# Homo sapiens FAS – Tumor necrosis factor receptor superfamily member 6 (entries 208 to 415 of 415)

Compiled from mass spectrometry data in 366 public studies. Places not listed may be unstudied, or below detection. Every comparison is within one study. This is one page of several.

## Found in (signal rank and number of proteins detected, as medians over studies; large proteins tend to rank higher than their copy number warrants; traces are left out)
• embryoid bodies [rank 4900 of 7200 (1 study)]
• urothelial cells (Homo sapiens with BK polyomavirus) [rank 5000 of 7500 (1 study)]
• jejunal enteroids [rank 4700 of 6700 (1 study)]
• leukemic stem/progenitor cells [rank 5200 of 7800 (1 study)]
• iPSC-derived neural cells [rank 5400 of 8300 (1 study)]
• LPS141 cells [rank 5600 of 8200 (1 study)]
• T-REx-293 cells [rank 5800 of 8900 (1 study)]
• MDA-MB-231 cells [rank 6000 of 9300 (2 studies, 5900 to 6200)]
• endothelial colony forming cells [rank 5700 of 8300 (1 study)]
• Huh7 cells [rank 6500 of 11000 (1 study)]
• lentoid bodies [rank 5900 of 8700 (1 study)]
• prostate cancer cells [rank 6500 of 9600 (1 study)]
• SK-MEL-28 cells [rank 6800 of 11000 (1 study)]
• 1321N1 cells [rank 7000 of 11000 (1 study)]

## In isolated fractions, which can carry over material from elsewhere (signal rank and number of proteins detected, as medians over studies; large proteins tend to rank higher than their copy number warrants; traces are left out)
• ARH-77 cells, cell surface [rank 49 of 2500 (1 study)]
• BJAB cells, cell surface [rank 34 of 940 (1 study)]
• myeloma cell lines, cell surface [rank 59 of 850 (1 study)]
• EBV B lymphoblastoid cells, cell surface [rank 110 of 2700 (1 study)]
• pancreatic stellate cells, cell surface [rank 100 of 1800 (1 study)]
• AMO-1 cells, cell surface [rank 150 of 2600 (3 studies, 120 to 170)]
• HF-TERT fibroblasts, cell surface (Homo sapiens with human cytomegalovirus) [rank 140 of 1700 (1 study)]
• PANC-1 cells, cell surface [rank 130 of 1400 (1 study)]
• HFFF-TERT fibroblasts, cell surface [rank 160 of 1900 (2 studies)]
• MIA PaCa-2 cells, cell surface [rank 160 of 1300 (1 study)]
• monocytes, cell surface [rank 100 of 500 (1 study)]
• N/TERT keratinocytes, cell surface [rank 250 of 2800 (1 study)]
• HaCaT cells, cell surface [rank 160 of 1100 (1 study)]
• RPMI 8226 cells, cell surface [rank 270 of 2900 (2 studies, 240 to 290)]
• C91/PL cells, virions (Homo sapiens with Human T-lymphotropic virus 1) [rank 280 of 2100 (1 study)]
• OVCAR-8 cells, cell surface [rank 260 of 1300 (1 study)]
• L363 cells, cell surface [rank 430 of 3000 (1 study)]
• A549 cells, early endosomes (Homo sapiens with Influenza A virus) [rank 780 of 7400 (1 study)]
• pancreatic cancer cell lines, cell surface [rank 570 of 3600 (1 study)]
• A549 cells, late endosomes (Homo sapiens with Influenza A virus) [rank 860 of 7200 (1 study)]
• MM.1S cells, cell surface [rank 580 of 2900 (1 study)]
• KOPN-8 cells, cell surface [rank 500 of 2100 (1 study)]
• SW480 cells, extracellular vesicles [rank 510 of 2000 (1 study)]
• REH cells, cell surface [rank 560 of 2300 (1 study)]
• fibroblasts, mitochondria [rank 600 of 2300 (1 study)]
• vascular smooth muscle cells, extracellular vesicles [rank 810 of 3900 (1 study)]
• BV-173 cells, cell surface [rank 650 of 2500 (1 study)]
• ARPE-19 cells, early endosomes [rank 660 of 2600 (1 study)]
• plasma cells, cell surface [rank 790 of 3500 (1 study)]
• ascites, extracellular vesicles [rank 740 of 2900 (1 study)]
• Jurkat cells, extracellular vesicles [rank 1000 of 4600 (1 study)]
• LAPC-4 cells, extracellular vesicles [rank 1200 of 5600 (1 study)]
• iPSC-derived astrocytes, extracellular vesicles [rank 950 of 3600 (1 study)]
• colorectal cancer organoids, culture medium [rank 1000 of 3700 (1 study)]
• HEK293T cells, extracellular vesicles [rank 1100 of 4200 (1 study)]
• iPSC-derived astrocytes, extracellular vesicles (Homo sapiens with JC polyomavirus) [rank 1100 of 3600 (1 study)]
• HEK293 cells, mitochondria [rank 1600 of 7000 (2 studies, 1100 to 2100)]
• glioblastoma cells, mitochondria-associated membranes [rank 1900 of 7500 (1 study)]
• engineered vascular tissue, soluble extract [rank 2400 of 8100 (1 study)]

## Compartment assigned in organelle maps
• plasma membrane [U2OS cells, Flp-In 293 cells, MRC-5 cells, fibroblasts, HFFF2 cells, HCC827 cells, U251 cells, liver, HEK293 cells, SGBS adipocytes, SGBS preadipocytes, A549 cells]

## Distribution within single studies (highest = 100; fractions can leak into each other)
• kidney cancer cell lines 100, endometrium cancer cell lines 57, biliary tract cancer cell lines 54, upper aerodigestive tract cancer cell lines 46, down to autonomic ganglia cancer cell lines 12
• BT-549 cells 100, HCC70 cells 53, HCC1937 cells 52, HCC1954 cells 34, down to SK-BR-3 cells 13
• T47D cells 100, HCC38 cells 49, MDA-MB-157 cells 36, HCC1143 cells 21, down to HCC1419 cells 11
• BT-549 cells 100, HCC1937 cells 85, HCC1599 cells 50, MDA-MB-231 cells 42, down to HCC2157 cells 20
• hepatic stellate cells 100, Kupffer cells 15, liver sinusoidal endothelial cells 10
• foreskin fibroblasts 100, embryoid bodies 18, induced pluripotent stem cells 12
• foreskin fibroblasts 100, embryoid bodies 21, embryonic stem cells 11
• foreskin fibroblasts 100, embryoid bodies 26, embryonic stem cells 20
• Caki-2 cells 100, ACHN cells 57, A-498 cells 41, Caki-1 cells 31
• EBV B lymphoblastoid cells cell surface 100, REH cells cell surface 12, KOPN-8 cells cell surface 11, BV-173 cells cell surface 6, down to RS4;11 cells cell surface 1
• SD-1 cells 100, SIG-M5 cells 12, OCI-AML3 cells 12, SKM-1 cells 10, down to HL-60 cells 3
• COG-LL-356h cells 100, TALL-104 cells 89, CCRF-SB cells 81, COG-LL-317 cells 47, down to SUP-B15 cells 5
• fractions of trophectoderm stem cells: extracellular vesicles 100, whole 18
• CAL-33 cells 100, Jurkat cells 69, SK-N-AS cells 12, HEK293T cells 11
• A431 cells 100, Jurkat cells 41, LPS141 cells 29, NCI-H2030 cells 21, down to SK-MEL-147 cells 6
• HPAC cells 100, Panc 10.05 cells 78, AsPC-1 cells 12, SW1990 cells 7, down to PANC-1 cells 1

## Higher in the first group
• 6 Gy irradiation (48 h) vs untreated, in PBRM1 knockout cells — human 1BR3-hTERT immortalized fibroblasts — 1.5× (n=2)
• gemcitabine (20 nM, 24 h) vs untreated — human A375 melanoma cells — 2.3× (n=3)
• riboflavin-deficient vs 1 µM riboflavin medium, 96 h — human A375 melanoma cells — 2× (n=5)
• riboflavin-deficient vs 1 µM riboflavin medium, 144 h — human A375 melanoma cells — 3.2× (n=5)
• CR-1-31-B (10 nM, 36 h) vs DMSO — human A375 melanoma cells — 2.2× (n=4)
• BRAF-inhibitor-resistant A375R vs parental A375, both DMSO-treated — BRAF-inhibitor-resistant human A375R melanoma cells selected with PLX4032 vs human A375 melanoma cells — 1.7× (n=4)
• RTCB knockout vs non-targeting control, both pre-treated with interferon alpha — human A549 lung adenocarcinoma cells pre-treated with interferon alpha — 2.5× (n=4)
• bleomycin (60 ug/mL, 72 h) vs DMSO control — human A549 lung adenocarcinoma cells — 3.9× (n=5)
• IFN-beta deltaS13 10x vs mock — human A549 lung epithelial cells carrying an ISG15-promoter Renilla reporter (AIR cells) — 1.7× (n=3)
• tubercidin vs DMSO, SARS-CoV infected — human A549-ACE2 cells — 2.5× (n=4)
• tubercidin vs DMSO, SARS-CoV-2 infected — human A549-ACE2 cells — 2.5× (n=4)
• osteogenic induction for 14 days vs growth medium (day 0), mock control cells — human ASC/TERT1 adipose-derived mesenchymal stem cells carrying an empty vector — 1.6× (n=3)
• HIV-1 and SARS-CoV-2 co-infection vs mock — primary human brain astrocytes cultured from healthy cortical tissue — 1.4× (n=3)
• EBV infection (2 days) vs uninfected — primary B cells isolated from human peripheral blood and cultured — 1.7× (n=3)
• EBV infection (4 days) vs uninfected — primary B cells isolated from human peripheral blood and cultured — 2.4× (n=3)
• EBV infection (7 days) vs uninfected — primary B cells isolated from human peripheral blood and cultured — 4.4× (n=3)
• EBV infection (14 days) vs uninfected — primary B cells isolated from human peripheral blood and cultured — 5.1× (n=3)
• EBV infection (28 days) vs uninfected — primary B cells isolated from human peripheral blood and cultured — 7.5× (n=3)
• interferon gamma vs untreated — cultured human brain endothelial cells — 2.6× (n=3)
• 24 h after BCR stimulation vs before stimulation — primary chronic lymphocytic leukemia B cells from peripheral blood of patients, cultured ex vivo — quantified only in 24 h (n=6)
• 48 h after BCR stimulation vs before stimulation — primary chronic lymphocytic leukemia B cells from peripheral blood of patients, cultured ex vivo — quantified only in 48 h (n=6)
• 96 h after BCR stimulation vs before stimulation — primary chronic lymphocytic leukemia B cells from peripheral blood of patients, cultured ex vivo — quantified only in 96 h (n=6)
• covalent PIN1 inhibitor CL41 vs DMSO — cultured human cells — 1.7× (n=2)
• covalent PIN1 inhibitor CL71 vs DMSO — cultured human cells — 1.5× (n=2)
• doxycycline-induced anti-PRSS35 shRNA vs anti-PRSS35 shRNA without doxycycline (DMSO) — extracellular matrix purified from cultured human dermal fibroblasts with inducible shRNA, treated with sorbitol — 1.6× (n=3)
• embryoid bodies vs iPSCs — embryoid bodies differentiated from human hi12 iPSCs vs human hi12 induced pluripotent stem cells — 1.4× (n=3)
• embryoid body differentiation vs undifferentiated stem cells — embryoid bodies differentiated from human H9 embryonic stem cells vs human H9 embryonic stem cells — 1.7× (n=3)
• YRDC knockdown vs control knockdown, both in high threonine medium — human GSC456 glioblastoma stem cells — 1.7× (n=4)
• CB093 (24 h) vs DMSO — human HCT-116 colon cancer cells — 2.1× (n=4)
• ATP5F1B knockout vs wild type — human HEK293 cells — 2× (n=3)
• chronic heat stress 39 °C for 1 day vs 37 °C, wild type — human HEK293T cells — 1.9× (n=3)
• chronic heat stress 39 °C for 4 days vs 37 °C, wild type — human HEK293T cells — 2× (n=3)
• chronic heat stress 39 °C for 4 days vs 37 °C, Hsp90α knockout — human HEK293T cells — 2.6× (n=3)
• chronic heat stress 39 °C for 4 days vs 37 °C, Hsp90β knockout — human HEK293T cells — 1.7× (n=3)
• cPDS vs untreated — human HEK293T cells — 2.1× (n=5)
• narciclasine (24 h) vs DMSO — human HMC3 microglial cells — 2.1× (n=3)
• miR-940 overexpression vs control pre-miR transfection — human HT-1080 fibrosarcoma cells — 2.3× (n=4)
• PHD2 and GSTP1 double knockout vs control — human HT29 colorectal cancer cells — 3.6× (n=3)
• ionizing radiation-induced senescence vs proliferating cells — human hTERT RPE-1 retinal pigment epithelial cells — 1.9× (n=4)
• replicative senescent vs proliferative — NP-40-insoluble fraction of human IMR90 lung fibroblasts — 1.8× (n=4)
• replicative senescent vs proliferative — NP-40-soluble fraction of human IMR90 lung fibroblasts — 1.6× (n=4)
• replicative senescent vs proliferative, both ATP-supplemented — NP-40-soluble fraction of human IMR90 lung fibroblasts — 1.5× (n=4)
• Inflachromene (5 days) vs untreated — proliferative early-passage human IMR90 lung fibroblasts — 2.9× (n=3)
• DMAG-17 (3 days) vs untreated — proliferative early-passage human IMR90 lung fibroblasts — 1.6× (n=3)
• serum starvation (0.01% FBS, 1 day) vs complete medium — proliferative early-passage human IMR90 lung fibroblasts — 1.6× (n=3)
• replicative senescence vs proliferative cells — human IMR90 lung fibroblasts — 1.5× (n=4)
• replicative senescence vs proliferative — human IMR90 lung fibroblasts — 1.7× (n=4)
• replicative senescence vs proliferative, both treated with 8 uM Bortezomib for 4 h — human IMR90 lung fibroblasts — 1.5× (n=4)
• day 4 vs day 0 of neuronal differentiation — H9 human embryonic stem cells differentiating into induced neurons by NGN2 induction — 3.6× (n=2)
• day 6 vs day 0 of neuronal differentiation — H9 human embryonic stem cells differentiating into induced neurons by NGN2 induction — 3.2× (n=2)
• day 8 vs day 0 of neuronal differentiation — H9 human embryonic stem cells differentiating into induced neurons by NGN2 induction — 3.6× (n=2)
• day 10 vs day 0 of neuronal differentiation — H9 human embryonic stem cells differentiating into induced neurons by NGN2 induction — 4.1× (n=2)
• day 12 vs day 0 of neuronal differentiation — H9 human embryonic stem cells differentiating into induced neurons by NGN2 induction — 4.9× (n=2)
• chronic BRAF-inhibitor resistant vs parental, both DMSO-treated — human K029A melanoma cells — 1.8× (n=3)
• doxycycline-induced CTTN knockdown vs uninduced — Mel-167 circulating melanoma tumor cell line with doxycycline-inducible CTTN shRNA — 1.9× (n=3)
• talazoparib (50 nM, 48 h) vs DMSO — human MEL202 uveal melanoma cells with SF3B1 R625G mutation — 1.7× (n=3)
• M1 polarization (LPS + IFN-gamma) vs M2 polarization (IL-4 + IL-13) — in vitro polarized macrophages derived from blood monocytes of healthy donors — 4.9× (n=3)
• IFN-γ (24 h) vs no IFN-γ, both with negative control siRNA — human NCI-H1944 lung adenocarcinoma cells — 1.5× (n=3)
• IFN-γ (48 h) vs no IFN-γ, both with negative control siRNA — human NCI-H1944 lung adenocarcinoma cells — 1.6× (n=3)
• IFN-γ (24 h) vs no IFN-γ, both with PTP4A1 siRNA — human NCI-H1944 lung adenocarcinoma cells — 1.4× (n=3)
• IFN-γ (48 h) vs no IFN-γ, both with PTP4A1 siRNA — human NCI-H1944 lung adenocarcinoma cells — 1.5× (n=3)
• EZH2 inhibitor vs DMSO — human OCI-Ly8 diffuse large B cell lymphoma cells — 1.8× (n=4)
• DOT1L inhibitor plus EZH2 inhibitor vs DMSO — human OCI-Ly8 diffuse large B cell lymphoma cells — 1.5× (n=4)
• 500 nM brequinar (7 days) vs DMSO — human PaTu-8902 pancreatic cancer cells — 1.4× (n=3)
• day 8 vs day 0 of neuronal induction, 2D culture — human ReNcell neural stem cells differentiated into neurons — 1.3× (n=2)
• day 18 vs day 0 of neuronal induction, 2D culture — human ReNcell neural stem cells differentiated into neurons — 1.4× (n=2)
• day 8 vs day 0 of neuronal induction, 3D culture — human ReNcell neural stem cells differentiated into neurons — 1.7× (n=2)
• day 18 vs day 0 of neuronal induction, 3D culture — human ReNcell neural stem cells differentiated into neurons — 2× (n=2)
• 48 h after enzymatic dissociation vs undissociated monolayer — human induced pluripotent stem cell-derived retinal pigment epithelium monolayers — 1.6× (n=3)
• palbociclib 6 days vs 2 days — human RPE1 cells arrested in G1 with palbociclib — 1.4× (n=3)
• enlarged cells vs contact-inhibited cells, both in palbociclib for 6 days — human RPE1 cells arrested in G1 with palbociclib — 1.4× (n=3)
• FT671 vs DMSO, undifferentiated — human SH-SY5Y neuroblastoma cells — quantified only in Undiff FT671 (n=3)
• tRNALeu(TAA) transfection vs no tRNA, both with 100 nM camptothecin — human TOV-112D ovarian cancer cells treated with transfection reagent — 1.9× (n=3)
• Nutlin-3a (24 h) vs DMSO, in parental cells — human U2OS osteosarcoma cells — 4.3× (n=10)
• Nutlin-3a (24 h) vs DMSO, in RFX7 knock-out cells — human U2OS osteosarcoma cells — 3× (n=10)

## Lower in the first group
• 22Rv1 prostate cancer cells vs benign RWPE-1 cells, both in MEM — human 22Rv1 prostate cancer cells vs human RWPE-1 benign prostate epithelial cells — 3.2× (n=3)
• gemcitabine plus JNK-IN-8 vs gemcitabine alone — human A375 melanoma cells — 1.6× (n=3)
• TGF-β1 (2 ng/ml, days 7-13) vs untreated, both at day 13 — primary human alveolar type 2 epithelial cells cultured in decellularized human lung slices (newly synthesized proteins) — quantified only in healthy day 13 (n=4)
• TGS1 knockdown vs control shRNA — human acute myeloid leukaemia cells — 2× (n=3)
• bone marrow (immature) reticulocytes vs circulating reticulocytes — human bone marrow reticulocytes vs human circulating reticulocytes isolated from peripheral blood — 1.9× (n=4)
• BT-549 triple-negative breast cancer cells vs non-tumorigenic MCF-10A cells — human BT-549 breast cancer cells vs human MCF-10A breast epithelial cells — 2.4× (n=9)
• 3D culture vs 2D culture — human C3A hepatocellular carcinoma cells — 1.6× (n=3)
• colorectal cancer tumor vs adjacent normal tissue — colon tissue from colorectal cancer patients — 1.9× (n=45)
• rosiglitazone vs solvent control — adipocytes differentiated in culture from stromal vascular fraction cells of human subcutaneous adipose tissue — 1.6× (n=7)
• eosinophilic esophagitis vs healthy control — esophageal epithelial biopsies from adults — 1.8× (n=10)
• L444P GCase overexpression vs empty vector — human Flp-In T-REx HEK293 cells inducibly expressing V5-FLAG-tagged GCase or empty vector — 1.6× (n=2)
• vaccinia virus infection (18 h) vs mock — human HFFF-TERT fibroblasts, cell-surface glycoprotein enrichment — 1.3× (n=2)
• CD44 siRNA knockdown vs control — human Hs578T breast cancer cells — 1.4× (n=3)
• iPSC 201B7 vs parental dermal fibroblasts — human induced pluripotent stem cells 201B7 vs human dermal fibroblasts HDF1388 in culture — quantified only in Fibroblasts (n=3)
• differentiation day 3 (72 h) vs proliferating myoblasts (day -1) — immortalized human KM155C25 skeletal muscle satellite cells — 1.3× (n=3)
• differentiation day 4 (96 h) vs proliferating myoblasts (day -1) — immortalized human KM155C25 skeletal muscle satellite cells — 1.5× (n=3)
• hepatocellular carcinoma tumor vs adjacent non-tumor tissue — liver tissue from patients with hepatocellular carcinoma — 1.8× (n=124)
• LNCaP prostate cancer cells vs benign RWPE-1 cells, both in MEM — human LNCaP prostate cancer cells vs human RWPE-1 benign prostate epithelial cells — 1.8× (n=3)
• lung tumor vs normal tumor-adjacent tissue — lung tissue of non-small cell lung cancer patients — 1.7× (n=25)
• large cell neuroendocrine carcinoma vs adenocarcinoma — early-stage non-small cell lung cancer tumours — 1.5× (n=10)
• TGF-β1 (10 days) vs untreated — human MCF10A cells — 1.8× (n=2)
• long-term estrogen deprivation vs parental regular medium — human MCF7 breast cancer cells — 2.2× (n=3)
• MDA-MB-231 triple-negative breast cancer cells vs non-tumorigenic MCF-10A cells — human MDA-MB-231 breast cancer cells vs human MCF-10A breast epithelial cells — 5.5× (n=9)
• M2a (M-CSF, then IL-4 and IL-13) vs M1 (GM-CSF, then LPS and IFN-γ) — primary human monocyte-derived macrophages differentiated in vitro from blood CD14+ monocytes — quantified only in M1 (n=4)
• M2c (M-CSF, then IL-10) vs M1 (GM-CSF, then LPS and IFN-γ) — primary human monocyte-derived macrophages differentiated in vitro from blood CD14+ monocytes — quantified only in M1 (n=4)
• IGF1 supplementation vs none, day 3 of differentiation — primary human myotubes differentiated in culture from skeletal muscle myoblasts in serum-free medium — 1.6× (n=4)
• IGF1 supplementation vs none, day 5 of differentiation — primary human myotubes differentiated in culture from skeletal muscle myoblasts in serum-free medium — 1.5× (n=4)
• rosiglitazone vs DMSO (4 days) — in vitro differentiated human SGBS adipocytes — 1.6× (n=4)
• 10 µM TBBPS vs DMSO (4 days) — in vitro differentiated human SGBS adipocytes — 2.2× (n=4)
• 10 µM TCBPS vs DMSO (4 days) — in vitro differentiated human SGBS adipocytes — 1.8× (n=4)
• rosiglitazone vs DMSO (8 days) — in vitro differentiated human SGBS adipocytes — 1.9× (n=3); this study has 2 more such comparisons
• 8 days vs 0 min of differentiation — human pluripotent stem cells differentiating into cerebral organoids — 2× (n=4)
• MZ1-resistant vs parental — human SUM159 breast cancer cells — 1.7× (n=4)
• 32 °C vs 37 °C in non-silencing control cells — human U-2 OS osteosarcoma cells — quantified only in control 37 °C (n=4)
• 1 nM R1881 for 28 h vs DMSO — human VCaP prostate cancer cells after 2 days in hormone-deprived medium — 1.6× (n=3)

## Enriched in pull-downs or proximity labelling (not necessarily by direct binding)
• 6psHA pull-down vs biotin alone — pull-downs with NeutrAvidin beads from lysates of human bone marrow stromal cells — quantified only in 6psHA (n=5)
• ppsHA pull-down vs biotin alone — pull-downs with NeutrAvidin beads from lysates of human bone marrow stromal cells — quantified only in ppsHA (n=5)
• 3xFLAG-AMBRA1 pull-down vs 3xFLAG alone, both with pevonedistat — anti-FLAG pull-downs from human BT-12 atypical teratoid rhabdoid tumor cells — 2.8× (n=5)
• GFP-ERCC1 R156W pull-down vs GFP alone, untreated — anti-GFP pull-downs from human ERCC1-deficient cells expressing GFP constructs — 4.6× (n=4)
• biotinylated glycoproteins vs non-biotinylated background, parental cells — cell surface of human 293T cells — 35× (n=4)
• with hydroxylamine vs without hydroxylamine — acyl-biotin exchange pull-downs from human HEK293T cells — 14× (n=2)
• basolateral biotinylated pull-down vs non-biotinylated background — NeutrAvidin pull-downs from polarized human T84 cell monolayers on transwell inserts — 3.2× (n=4)
• GFP-VPS4a pull-down vs GFP control pull-down — anti-GFP pull-downs from human U2OS cells — quantified only in VPS4a bait (n=3)
• surface-biotinylated capture vs control capture, normoxia — streptavidin pull-downs from human U87MG glioma cells — 4.2× (n=3)
• surface-biotinylated capture vs control capture, hypoxia — streptavidin pull-downs from human U87MG glioma cells — 6.5× (n=3)

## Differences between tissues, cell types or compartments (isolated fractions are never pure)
• blood outgrowth endothelial cells vs umbilical vein endothelial cells, both untreated — Homo sapiens — 1.9× higher (n=3)
• cancer-associated fibroblasts vs cancer cell lines — Homo sapiens — 4.5× higher (n=3)
• membrane/organelle fraction vs cytosol, resting cells — Homo sapiens CD4+ T cells — 2.8× higher (n=3)
• isolated cerebral vessels vs bulk cortical tissue — cortical brain tissue of healthy adult humans — 6.5× higher (n=4)
• fibroblasts vs iPSCs — Homo sapiens — 7.9× higher (n=3)
• foreskin fibroblasts vs H9 embryonic stem cells — Homo sapiens — 8.4× higher (n=3)
• foreskin fibroblasts vs HS980 embryonic stem cells — Homo sapiens — 4.7× higher (n=3)
• HepG2 cells vs PH5CH hepatocytes — Homo sapiens — 32× higher (n=3)
• 30,000 g pellet vs 10,000 g pellet — extracellular vesicles from conditioned medium of human Jurkat cells — 1.9× higher (n=3)
• 100,000 g pellet vs 10,000 g pellet — extracellular vesicles from conditioned medium of human Jurkat cells — 2.7× higher (n=3)
• RS4;11 B-ALL cells vs EBV B lymphoblastoid cells — Homo sapiens cell surface — 73× lower (n=3)
• extracellular vesicles vs whole cell lysate — Homo sapiens trophectoderm stem cells — 5.2× higher (n=6)

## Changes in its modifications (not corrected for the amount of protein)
• S243 phosphorylation (P25445): DYRK1A(WT)-SFB overexpression vs parental — human RPE-1 retinal pigment epithelial cells — 1.6× higher (n=4)
• S243 phosphorylation (P25445): kinase-dead DYRK1A(K188R)-SFB vs wild-type DYRK1A-SFB overexpression — human RPE-1 retinal pigment epithelial cells — 1.6× lower (n=4)
• S333 phosphorylation (P25445): 10% serum (10 min) vs untreated — human cardiac myocytes (HCM) in culture — 3.6× lower (n=4)
• S333 phosphorylation (P25445): 10% serum (10 min) vs untreated — human HaCaT cells — 1.6× lower (n=4)
• T241 phosphorylation (P25445): 10% serum (10 min) vs untreated — human cardiac myocytes (HCM) in culture — 2.7× lower (n=4)
• T305 phosphorylation (P25445): 10% serum (10 min) vs untreated — human cardiac myocytes (HCM) in culture — 1.5× lower (n=4)